## RIMKLB – Beta-citrylglutamate synthase B in Homo sapiens [Q9ULI2]

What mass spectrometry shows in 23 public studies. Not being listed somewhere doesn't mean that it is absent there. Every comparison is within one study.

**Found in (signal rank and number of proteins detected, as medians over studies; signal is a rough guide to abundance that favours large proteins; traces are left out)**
- embryoid bodies [#4200 of 8900 (1 study)]
- A2780 cells [#4100 of 7600 (2 studies, 3500 to 4800)]
- NT2-D1 cells [#3300 of 4800 (1 study)]
- trophectoderm-like cells [#4600 of 8600 (1 study)]
- foreskin fibroblasts [#4700 of 9000 (1 study)]
- HCT116 cells [#4900 of 9000 (1 study)]
- embryonic stem cells [#5000 of 8900 (1 study)]
- induced pluripotent stem cells [#5200 of 8800 (4 studies, 5000 to 5500)]
- U2OS cells [#5400 of 8700 (1 study)]
- A375 cells [#5600 of 9000 (1 study)]

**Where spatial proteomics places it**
- cytosol [HEK293 cells]

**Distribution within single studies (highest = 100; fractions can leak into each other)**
- CAL-51 cells 100, HCC1143 cells 55, HCC38 cells 51, SUM149PT cells 50, down to T47D cells 29
- foreskin fibroblasts 100, embryoid bodies 15, embryonic stem cells 3
- foreskin fibroblasts 100, embryoid bodies 72, embryonic stem cells 50

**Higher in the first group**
- interferon gamma vs untreated, in cultured human cardiac endothelial cells: quantified only in Cardiac IFNγ (n=3)
- Torin plus CK2 inhibitor vs Torin alone, in cultured human cells (FamC set): 2x (n=4)
- Torin plus CK2 inhibitor vs Torin alone, in cultured human cells (FamB set): 2.6x (n=4)
- embryoid body differentiation vs undifferentiated stem cells, in embryoid bodies differentiated from human H9 embryonic stem cells vs human H9 embryonic stem cells: 4.5x (n=3)
- embryoid body differentiation vs undifferentiated stem cells, in embryoid bodies differentiated from human HS980 embryonic stem cells vs human HS980 embryonic stem cells: 1.4x (n=3)
- elesclomol with CuCl2 vs vehicle (DMSO), in human HT-1080 fibrosarcoma cells: 1.6x (n=3)
- iPSC 201B7 vs parental dermal fibroblasts, in human induced pluripotent stem cells 201B7 vs human dermal fibroblasts HDF1388 in culture: quantified only in iPSC (n=3)
- DNMT3L knockout vs wild type, in chromatin-enriched fraction of human H9 naive pluripotent stem cells: 2.1x (n=3)
- day 8 vs day 0 of neuronal induction, 3D culture, in human ReNcell neural stem cells differentiated into neurons: 1.8x (n=2)
- day 18 vs day 0 of neuronal induction, 3D culture, in human ReNcell neural stem cells differentiated into neurons: 1.6x (n=2)

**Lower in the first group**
- DMAG-17 (3 days) vs untreated, in proliferative early-passage human IMR90 lung fibroblasts: 1.5x (n=3)
- Ngn2-induced neurons (18 days) vs hiPSCs, in human hiPSC-derived Ngn2-induced neurons vs human hiPSCs: 3.6x (n=2)
- day 2 vs day 0 of neuronal differentiation, in H9 human embryonic stem cells differentiating into induced neurons by NGN2 induction: 1.5x (n=2)
- day 4 vs day 0 of neuronal differentiation, in H9 human embryonic stem cells differentiating into induced neurons by NGN2 induction: 1.9x (n=2)
- day 6 vs day 0 of neuronal differentiation, in H9 human embryonic stem cells differentiating into induced neurons by NGN2 induction: 2.1x (n=2)
- day 8 vs day 0 of neuronal differentiation, in H9 human embryonic stem cells differentiating into induced neurons by NGN2 induction: 2.1x (n=2); this study has 2 more such comparisons
- day 17 of differentiation vs day 0, in human induced pluripotent stem cells differentiated into keratinocytes in culture: 3.5x (n=5)
- day 3 of neuronal differentiation vs undifferentiated iPSCs, in human KOLF2.1J iPSCs differentiated into neurons in culture: 2.6x (n=5)
- day 7 of neuronal differentiation vs undifferentiated iPSCs, in human KOLF2.1J iPSCs differentiated into neurons in culture: quantified only in day 0 (n=5)
- day 10 of neuronal differentiation vs undifferentiated iPSCs, in human KOLF2.1J iPSCs differentiated into neurons in culture: quantified only in day 0 (n=5)
- day 14 of neuronal differentiation vs undifferentiated iPSCs, in human KOLF2.1J iPSCs differentiated into neurons in culture: quantified only in day 0 (n=5)
- day 21 of neuronal differentiation vs undifferentiated iPSCs, in human KOLF2.1J iPSCs differentiated into neurons in culture: quantified only in day 0 (n=5)
- day 4 of differentiation vs day 0 iPSCs, in human Ff-I01 iPSCs differentiated into hepatocyte-like cells in 2D culture: 2.7x (n=2)
- day 7 of differentiation vs day 0 iPSCs, in human Ff-I01 iPSCs differentiated into hepatocyte-like cells in 2D culture: 5.2x (n=3)
- day 9 of differentiation vs day 0 iPSCs, in human Ff-I01 iPSCs differentiated into hepatocyte-like cells in 2D culture: 7.5x (n=3)
- day 11 of differentiation vs day 0 iPSCs, in human Ff-I01 iPSCs differentiated into hepatocyte-like cells in 2D culture: 19x (n=3)
- day 13 of differentiation vs day 0 iPSCs, in human Ff-I01 iPSCs differentiated into hepatocyte-like cells in 2D culture: 12x (n=3)
- IFN-γ (48 h) vs no IFN-γ, both with PTP4A1 siRNA, in human NCI-H1944 lung adenocarcinoma cells: 1.4x (n=3)

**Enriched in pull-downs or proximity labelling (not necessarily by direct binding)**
- BirA-TRIM2 wild type vs BirA alone, both with proteasome inhibitor, in streptavidin pull-downs of biotinylated AviTag-ubiquitin from human HEK293T cells co-expressing HA-BirA fusions: 2.2x (n=4)

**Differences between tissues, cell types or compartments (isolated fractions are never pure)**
- foreskin fibroblasts vs H9 embryonic stem cells, in Homo sapiens: 32x higher (n=3)
- foreskin fibroblasts vs HS980 embryonic stem cells, in Homo sapiens: 2x higher (n=3)